**D-2-Aminobutyric acid**

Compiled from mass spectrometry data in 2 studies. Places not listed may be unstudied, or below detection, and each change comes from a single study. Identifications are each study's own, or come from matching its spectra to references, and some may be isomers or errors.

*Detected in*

  cultured cells (Escherichia coli): 1 study
  heart ventricle (Mus musculus): 1 study
  skeletal muscle (Mus musculus): 1 study
  subcutaneous adipose tissue (Mus musculus): 1 study